# DCAF1 co-immunoprecipitation versus control IgG in human JJN3 myeloma cells treated with VPR08 (150)

DCAF1 (also called VPRBP) is a substrate receptor for CUL4–DDB1 ubiquitin ligases and was found to be essential for myeloma cell survival. JJN3 multiple myeloma cells were treated with VPR08 at the lower of two doses. VPR08 is an analogue of the reported DCAF1 kinase inhibitor B32B3 that was later characterised as a microtubule-destabilising agent. DCAF1 was then immunoprecipitated, and its co-purifying proteins were compared with those from a non-specific IgG pull-down to separate specific partners from background binding.

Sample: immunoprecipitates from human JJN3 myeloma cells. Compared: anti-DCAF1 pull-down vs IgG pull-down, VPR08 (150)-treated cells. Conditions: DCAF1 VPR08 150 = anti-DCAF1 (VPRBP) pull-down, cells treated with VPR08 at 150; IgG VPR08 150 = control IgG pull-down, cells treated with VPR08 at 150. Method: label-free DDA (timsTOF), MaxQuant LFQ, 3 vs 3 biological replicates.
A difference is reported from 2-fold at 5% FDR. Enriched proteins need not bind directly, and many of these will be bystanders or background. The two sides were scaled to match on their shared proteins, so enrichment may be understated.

Of 1614 proteins tested, 120 were enriched.

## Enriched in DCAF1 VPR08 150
{"gene": "DCAF1", "description": "DDB1- and CUL4-associated factor 1", "factor": "100×", "replicates agreeing": "3/3"}
{"gene": "DDB1", "description": "DNA damage-binding protein 1", "factor": "17×", "replicates agreeing": "3/3"}
{"gene": "UBR5", "description": "E3 ubiquitin-protein ligase UBR5", "factor": "12×", "replicates agreeing": "3/3"}
{"gene": "PRRC2A", "description": "Protein PRRC2A", "factor": "8.5×", "replicates agreeing": "3/3"}
{"gene": "TPX2", "description": "Targeting protein for Xklp2", "factor": "5.7×", "replicates agreeing": "3/3"}
{"gene": "TNKS1BP1", "description": "182 kDa tankyrase-1-binding protein", "factor": "4.9×", "replicates agreeing": "3/3"}
{"gene": "DDX27", "description": "Probable ATP-dependent RNA helicase DDX27", "factor": "4.6×", "replicates agreeing": "3/3"}
{"gene": "FTSJ3", "description": "pre-rRNA 2'-O-ribose RNA methyltransferase FTSJ3", "factor": "4.5×", "replicates agreeing": "3/3"}
{"gene": "SRPK2", "description": "SRSF protein kinase 2", "factor": "4.5×", "replicates agreeing": "3/3"}
{"gene": "POP1", "description": "Ribonucleases P/MRP protein subunit POP1", "factor": "4.3×", "replicates agreeing": "3/3"}
{"gene": "RBM28", "description": "RNA-binding protein 28", "factor": "4.3×", "replicates agreeing": "3/3"}
{"gene": "PRPF3", "description": "U4/U6 small nuclear ribonucleoprotein Prp3", "factor": "4.1×", "replicates agreeing": "3/3"}
{"gene": "EIF4ENIF1", "description": "Eukaryotic translation initiation factor 4E transporter", "factor": "3.9×", "replicates agreeing": "3/3"}
{"gene": "BAZ2A", "description": "Bromodomain adjacent to zinc finger domain protein 2A", "factor": "3.9×", "replicates agreeing": "3/3"}
{"gene": "UTP3", "description": "Something about silencing protein 10", "factor": "3.7×", "replicates agreeing": "3/3"}
{"gene": "MAP7D1", "description": "MAP7 domain-containing protein 1", "factor": "3.7×", "replicates agreeing": "3/3"}
{"gene": "TERF2", "description": "Telomeric repeat-binding factor 2", "factor": "3.5×", "replicates agreeing": "3/3"}
{"gene": "DIDO1", "description": "Death-inducer obliterator 1", "factor": "3.5×", "replicates agreeing": "3/3"}
{"gene": "DDX50", "description": "ATP-dependent RNA helicase DDX50", "factor": "3.4×", "replicates agreeing": "3/3"}
{"gene": "CACTIN", "description": "Splicing factor Cactin", "factor": "3.4×", "replicates agreeing": "3/3"}
{"gene": "CEP170", "description": "Centrosomal protein of 170 kDa", "factor": "3.3×", "replicates agreeing": "3/3"}
{"gene": "RBBP6", "description": "E3 ubiquitin-protein ligase RBBP6", "factor": "3.1×", "replicates agreeing": "3/3"}
{"gene": "CHD3", "description": "Chromodomain-helicase-DNA-binding protein 3", "factor": "3.1×", "replicates agreeing": "3/3"}
{"gene": "GTPBP4", "description": "GTP-binding protein 4", "factor": "3.1×", "replicates agreeing": "3/3"}
{"gene": "NOL6", "description": "Nucleolar protein 6", "factor": "3.1×", "replicates agreeing": "3/3"}
{"gene": "MTCL1", "description": "Microtubule cross-linking factor 1", "factor": "3×", "replicates agreeing": "3/3"}
{"gene": "NOP2", "description": "28S rRNA (cytosine(4447)-C(5))-methyltransferase", "factor": "2.9×", "replicates agreeing": "3/3"}
{"gene": "AKAP9", "description": "A-kinase anchor protein 9", "factor": "2.9×", "replicates agreeing": "3/3"}
{"gene": "CLK3", "description": "Dual specificity protein kinase CLK3", "factor": "2.9×", "replicates agreeing": "2/2"}
{"gene": "NOP16", "description": "Nucleolar protein 16", "factor": "2.8×", "replicates agreeing": "3/3"}
{"gene": "THOC1", "description": "THO complex subunit 1", "factor": "2.8×", "replicates agreeing": "3/3"}
{"gene": "ANKS1A", "description": "Ankyrin repeat and SAM domain-containing protein 1A", "factor": "2.8×", "replicates agreeing": "3/3"}
{"gene": "H1-2", "description": "Histone H1.2", "factor": "2.8×", "replicates agreeing": "3/3"}
{"gene": "ZCCHC8", "description": "Zinc finger CCHC domain-containing protein 8", "factor": "2.8×", "replicates agreeing": "3/3"}
{"gene": "EBNA1BP2", "description": "Probable rRNA-processing protein EBP2", "factor": "2.7×", "replicates agreeing": "3/3"}
{"gene": "H1-5", "description": "Histone H1.5", "factor": "2.7×", "replicates agreeing": "3/3"}
{"gene": "IGF2BP3", "description": "Insulin-like growth factor 2 mRNA-binding protein 3", "factor": "2.7×", "replicates agreeing": "3/3"}
{"gene": "NOLC1", "description": "Nucleolar and coiled-body phosphoprotein 1", "factor": "2.6×", "replicates agreeing": "3/3"}
{"gene": "EP400", "description": "E1A-binding protein p400", "factor": "2.6×", "replicates agreeing": "3/3"}
{"gene": "CEBPZ", "description": "CCAAT/enhancer-binding protein zeta", "factor": "2.6×", "replicates agreeing": "3/3"}
{"gene": "CARMIL2", "description": "Capping protein, Arp2/3 and myosin-I linker protein 2", "factor": "2.6×", "replicates agreeing": "3/3"}
{"gene": "HAUS8", "description": "HAUS augmin-like complex subunit 8", "factor": "2.5×", "replicates agreeing": "3/3"}
{"gene": "CSTF2T", "description": "Cleavage stimulation factor subunit 2 tau variant", "factor": "2.5×", "replicates agreeing": "3/3"}
{"gene": "RRP1B", "description": "Ribosomal RNA processing protein 1 homolog B", "factor": "2.5×", "replicates agreeing": "3/3"}
{"gene": "SART1", "description": "U4/U6.U5 tri-snRNP-associated protein 1", "factor": "2.5×", "replicates agreeing": "3/3"}
{"gene": "STAG1", "description": "Cohesin subunit SA-1", "factor": "2.5×", "replicates agreeing": "3/3"}
{"gene": "BRD7", "description": "Bromodomain-containing protein 7", "factor": "2.5×", "replicates agreeing": "3/3"}
{"gene": "RRP9", "description": "U3 small nucleolar RNA-interacting protein 2", "factor": "2.4×", "replicates agreeing": "3/3"}
{"gene": "CDCA8", "description": "Borealin", "factor": "2.4×", "replicates agreeing": "2/2"}
{"gene": "RACGAP1", "description": "Rac GTPase-activating protein 1", "factor": "2.4×", "replicates agreeing": "3/3"}
{"gene": "RPL35", "description": "Large ribosomal subunit protein uL29", "factor": "2.3×", "replicates agreeing": "3/3"}
{"gene": "PDCD11", "description": "Protein RRP5 homolog", "factor": "2.3×", "replicates agreeing": "3/3"}
{"gene": "RPL39/RPL39P5", "description": "Large ribosomal subunit protein eL39", "factor": "2.3×", "replicates agreeing": "3/3"}
{"gene": "MAP4", "description": "Microtubule-associated protein 4", "factor": "2.3×", "replicates agreeing": "3/3"}
{"gene": "H1-4", "description": "Histone H1.4", "factor": "2.3×", "replicates agreeing": "3/3"}
{"gene": "MDC1", "description": "Mediator of DNA damage checkpoint protein 1", "factor": "2.3×", "replicates agreeing": "3/3"}
{"gene": "PRRC2C", "description": "Protein PRRC2C", "factor": "2.3×", "replicates agreeing": "3/3"}
{"gene": "ZNF638", "description": "Zinc finger protein 638", "factor": "2.2×", "replicates agreeing": "3/3"}
{"gene": "FXR2", "description": "RNA-binding protein FXR2", "factor": "2.2×", "replicates agreeing": "3/3"}
{"gene": "RPS15", "description": "Small ribosomal subunit protein uS19", "factor": "2.2×", "replicates agreeing": "3/3"}
{"gene": "SON", "description": "Protein SON", "factor": "2.2×", "replicates agreeing": "3/3"}
{"gene": "DHX16", "description": "Pre-mRNA-splicing factor ATP-dependent RNA helicase DHX16", "factor": "2.2×", "replicates agreeing": "3/3"}
{"gene": "WBP11", "description": "WW domain-binding protein 11", "factor": "2.2×", "replicates agreeing": "3/3"}
{"gene": "ZNF622", "description": "Cytoplasmic 60S subunit biogenesis factor ZNF622", "factor": "2.2×", "replicates agreeing": "3/3"}
{"gene": "HNRNPUL1", "description": "Heterogeneous nuclear ribonucleoprotein U-like protein 1", "factor": "2.2×", "replicates agreeing": "3/3"}
{"gene": "UBAP2L", "description": "Ubiquitin-associated protein 2-like", "factor": "2.2×", "replicates agreeing": "3/3"}
{"gene": "C8orf33", "description": "UPF0488 protein C8orf33", "factor": "2.1×", "replicates agreeing": "3/3"}
{"gene": "PBRM1", "description": "Protein polybromo-1", "factor": "2.1×", "replicates agreeing": "3/3"}
{"gene": "UBTF", "description": "Nucleolar transcription factor 1", "factor": "2.1×", "replicates agreeing": "3/3"}
{"gene": "HDLBP", "description": "Vigilin", "factor": "2.1×", "replicates agreeing": "3/3"}
{"gene": "KNOP1", "description": "Lysine-rich nucleolar protein 1", "factor": "2.1×", "replicates agreeing": "3/3"}
{"gene": "PLRG1", "description": "Pleiotropic regulator 1", "factor": "2.1×", "replicates agreeing": "3/3"}
{"gene": "CNOT2", "description": "CCR4-NOT transcription complex subunit 2", "factor": "2.1×", "replicates agreeing": "3/3"}
{"gene": "STAU2", "description": "Double-stranded RNA-binding protein Staufen homolog 2", "factor": "2.1×", "replicates agreeing": "3/3"}
{"gene": "QARS1", "description": "Glutamine--tRNA ligase", "factor": "2.1×", "replicates agreeing": "3/3"}
{"gene": "CRNKL1", "description": "Crooked neck-like protein 1", "factor": "2×", "replicates agreeing": "3/3"}
{"gene": "GRSF1", "description": "G-rich sequence factor 1", "factor": "2×", "replicates agreeing": "3/3"}
{"gene": "NBN", "description": "Nibrin", "factor": "2×", "replicates agreeing": "3/3"}
{"gene": "EEF1E1", "description": "Eukaryotic translation elongation factor 1 epsilon-1", "factor": "2×", "replicates agreeing": "3/3"}
{"gene": "DENND4C", "description": "DENN domain-containing protein 4C", "factor": "2×", "replicates agreeing": "3/3"}
{"gene": "NOP56", "description": "Nucleolar protein 56", "factor": "2×", "replicates agreeing": "3/3"}

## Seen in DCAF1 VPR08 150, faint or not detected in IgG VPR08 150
{"gene name": "H1-3", "name": "Histone H1.3", "replicates detected": "3/3"}
{"gene name": "ACAP1", "name": "Arf-GAP with coiled-coil, ANK repeat and PH domain-containing protein 1", "replicates detected": "3/3"}
{"gene name": "DDA1", "name": "DET1- and DDB1-associated protein 1", "replicates detected": "3/3"}
{"gene name": "SMAD2", "name": "Mothers against decapentaplegic homolog 2", "replicates detected": "3/3"}
{"gene name": "LSM12", "name": "Protein LSM12", "replicates detected": "3/3"}
{"gene name": "H2AC6/H2AC25/H2AC4", "name": "Histone H2A type 1-C", "replicates detected": "3/3"}
{"gene name": "DDX54", "name": "ATP-dependent RNA helicase DDX54", "replicates detected": "3/3"}
{"gene name": "ARHGEF18", "name": "Rho guanine nucleotide exchange factor 18", "replicates detected": "3/3"}
{"gene name": "BLM", "name": "RecQ-like DNA helicase BLM", "replicates detected": "3/3"}
{"gene name": "MAGED2", "name": "Melanoma-associated antigen D2", "replicates detected": "3/3"}
{"gene name": "LARP1B", "name": "La-related protein 1B", "replicates detected": "3/3"}
{"gene name": "AP3S1", "name": "AP-3 complex subunit sigma-1", "replicates detected": "3/3"}
{"gene name": "PHF3", "name": "PHD finger protein 3", "replicates detected": "3/3"}
{"gene name": "AKAP13", "name": "A-kinase anchor protein 13", "replicates detected": "3/3"}
{"gene name": "LSM14B", "name": "Protein LSM14 homolog B", "replicates detected": "3/3"}
{"gene name": "UBAP2", "name": "Ubiquitin-associated protein 2", "replicates detected": "3/3"}
{"gene name": "ZC3H4", "name": "Zinc finger CCCH domain-containing protein 4", "replicates detected": "3/3"}
{"gene name": "ARGLU1", "name": "Arginine and glutamate-rich protein 1", "replicates detected": "3/3"}
{"gene name": "PDCD2", "name": "Programmed cell death protein 2", "replicates detected": "3/3"}
{"gene name": "RUNX3", "name": "Runt-related transcription factor 3", "replicates detected": "3/3"}
{"gene name": "WTAP", "name": "Pre-mRNA-splicing regulator WTAP", "replicates detected": "3/3"}
{"gene name": "CHRAC1", "name": "Chromatin accessibility complex protein 1", "replicates detected": "3/3"}
{"gene name": "CTCF", "name": "Transcriptional repressor CTCF", "replicates detected": "3/3"}
{"gene name": "LTV1", "name": "Protein LTV1 homolog", "replicates detected": "3/3"}
{"gene name": "PWP2", "name": "Periodic tryptophan protein 2 homolog", "replicates detected": "3/3"}
{"gene name": "TSC22D4", "name": "TSC22 domain family protein 4", "replicates detected": "3/3"}
{"gene name": "HNRNPUL2", "name": "Heterogeneous nuclear ribonucleoprotein U-like protein 2", "replicates detected": "3/3"}
{"gene name": "ESF1", "name": "ESF1 homolog", "replicates detected": "3/3"}
{"gene name": "NOL10", "name": "Nucleolar protein 10", "replicates detected": "3/3"}
{"gene name": "MORF4L1", "name": "Mortality factor 4-like protein 1", "replicates detected": "3/3"}
{"gene name": "MPHOSPH10", "name": "U3 small nucleolar ribonucleoprotein protein MPP10", "replicates detected": "3/3"}
{"gene name": "TMA16", "name": "Translation machinery-associated protein 16", "replicates detected": "3/3"}
{"gene name": "DGCR8", "name": "Microprocessor complex subunit DGCR8", "replicates detected": "3/3"}
{"gene name": "TAF1/TAF1L", "name": "Transcription initiation factor TFIID subunit 1", "replicates detected": "3/3"}
{"gene name": "TRIP4", "name": "Activating signal cointegrator 1", "replicates detected": "3/3"}
{"gene name": "RBM34", "name": "RNA-binding protein 34", "replicates detected": "3/3"}
{"gene name": "KRR1", "name": "KRR1 small subunit processome component homolog", "replicates detected": "3/3"}
{"gene name": "SAFB2", "name": "Scaffold attachment factor B2", "replicates detected": "3/3"}
{"gene name": "SH2D4A", "name": "SH2 domain-containing protein 4A", "replicates detected": "3/3"}

Besides the bait, the most enriched proteins are DDB1 and DDA1, core components of CUL4–DDB1 ligases, and the HECT ligase UBR5, which forms a known complex with DCAF1 and DDB1. Many nucleolar, ribosome-biogenesis and splicing factors are also enriched. These RNA-binding proteins often co-purify indirectly, so their presence does not by itself establish a direct interaction. The comparison is made within drug-treated cells and does not on its own show how VPR08 alters the interactome.